## NCU04449 (proline--tRNA ligase), Neurospora crassa [Q7RWB7]

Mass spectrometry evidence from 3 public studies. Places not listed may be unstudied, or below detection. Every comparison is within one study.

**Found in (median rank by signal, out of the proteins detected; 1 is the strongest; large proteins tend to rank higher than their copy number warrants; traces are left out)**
  mycelium; rank 140 of 3600 (1 study)
  cultured cells; rank 200 of 3200 (2 studies, 180 to 220)
  conidia; rank 330 of 3600 (1 study)